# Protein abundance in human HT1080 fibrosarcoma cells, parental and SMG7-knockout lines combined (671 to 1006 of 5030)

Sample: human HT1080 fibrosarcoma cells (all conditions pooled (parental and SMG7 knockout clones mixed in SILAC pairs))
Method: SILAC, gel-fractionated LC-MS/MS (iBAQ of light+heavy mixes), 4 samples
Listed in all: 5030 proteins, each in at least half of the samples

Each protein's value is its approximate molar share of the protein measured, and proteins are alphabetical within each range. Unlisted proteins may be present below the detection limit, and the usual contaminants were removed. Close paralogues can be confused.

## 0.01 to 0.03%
AARS1
ACO2
ACOT9
ACP1
ACSL3
ACTL6A
ADI1
ADSL
ADSS2
AHNAK
AKR1A1
ALDH7A1
ALDH9A1
ANXA11
AP2B1
API5
ARF4
ARL6IP5
ARPC5L
ASPH
ATAD3A
ATG3
ATP2A2
ATP5F1D
ATP5F1E/ATP5F1EP2
ATP6V1B2
ATP6V1E1
ATP6V1G1
ATPAF1
BAG2
BASP1
BUB3
CAND1
CAPN1
CAPRIN1
CAPZA2
CAV1
CBR3
CBX1
CD151
CD47
CDV3
CHCHD3
CHORDC1
CLNS1A
CLTA
CMPK1
CNDP2
COA3
COMT
COPA
COPB1
COPB2
COPG1
COPS2
COPS4
COPS6
COPS8
COTL1
COX5A
CPSF6
CRIP2
CSDE1
CSNK2A1/CSNK2A3
CSNK2B
CTAG1A
CTAG2
CTPS1
CTSA
CUTA
CYC1
DCTD
DDX1
DDX17
DDX19A/DDX19B
DDX6
DEK
DENR
DHX15
DIABLO
DLST
DNAJB1
DNAJB11
DNAJC8
DPM1
DPYSL3
DTD1
DTYMK
DUSP3
DUT
DYNC1I2
EBP
ECHS1
EDF1
EHD1
EHD4
EIF1AX
EIF2B1
EIF3B
EIF3C/EIF3CL
EIF3H
EIF3M
EIF4A2
EIF4B
ELOB
EPRS1
ERP44
ETF1
FAH
FARSA
FARSB
FDFT1
FHL2
FKBP10
FKBP2
FKBP4
FMC1/LUC7L2
FUBP1
FXR1
G3BP2
GALE
GCLM
GCN1
GET3
GGH
GLOD4
GLS
GMPS
GOT1
GPS1
GRHPR
GRPEL1
GSN
GSPT1
GSTM3
H1-10
H2AC21
H2BC26
HADHA
HEXB
HMGCS1
HNRNPH2
HNRNPR
HPRT1
HSD17B12
HSD17B4
HYOU1
IARS1
IDH3A
IDI1
IGF2BP2
IMMT
IPO5
IPO7
ITGA2
ITGA3
JPT1
KPNA1
KPNA2
LAMP1
LAP3
LIMA1
LMAN1
LMAN2
LMNB2
LONP1
LRPPRC
LRRC47
LTA4H
LYAR
LYRM7
M6PR
MAP1B
MAP2K2
MAP4
MAPK1
MARS1
MBNL1
MCM7
MCTS1
MGST3
MICOS10
MRPL12
MRPL14
MRTO4
MTHFD1
MYG1
NAA10
NANS
NAPA
NDUFA4
NDUFA5
NDUFA8
NDUFB10
NDUFB4
NDUFB9
NDUFS2
NDUFS3
NIT2
NOP10
NOP56
NOP58
NPEPPS
NRAS
NSFL1C
OCIAD1
PAK2
PCMT1
PCNP
PDCD5
PDCD6
PDCD6IP
PDHB
PDXK
PGM1
PGM2
PGRMC2
PHF5A
PHPT1
PIN1
PITPNB
POLR2L
PPIF
PPIL1
PPM1G
PPP1CB
PPT1
PRDX2
PRDX4
PRKAR1A
PRPS1
PSAT1
PSMB7
PSMD1
PSMD9
PSPC1
PTMS
PUF60
PYGB
QARS1
RAB13
RAB18
RAB29
RALY
RBM14
RBM3
RBM8A
RDH11
RECQL
RER1
REXO2
RHOC
RHOG
RPA2
RTCB
RTN3
S100A16
SAE1
SARS1
SBDS
SCP2
SDHA
SDHB
SEC13
SEC61A1
SERPINB8
SF3A1
SF3A3
SF3B3
SF3B5
SGTA
SH3GL1
SKP1
SLC16A3
SLC25A1
SLC2A1
SLC3A2
SNRPB2
SNX2
SNX6
SPCS3
SPTAN1
SPTBN1
SQSTM1
SRM
SRP19
SRSF10
SRSF6
SSR1
SSR4
SSRP1
SUCLG1
SUGT1
SUMO1
TBCB
TECR
TFRC
TGM2
TMA7
TMCO1
TMED7/TICAM2
TMEM167A
TMOD3
TMSB10
TNPO1
TOMM34
TPM1
TPP1
TRIM25
TRIP13
TRMT112
TWF1
U2AF2
UAP1
UBE2K
UBL5
UBQLN1
UFD1
UFM1
UGP2
UPF1
UQCR10
UQCRFS1/UQCRFS1P1
UQCRH
UQCRQ
UROD
USP14
USP5
VAMP3
VARS1
VPS29
VPS35
VTA1
WARS1
XPO1
YKT6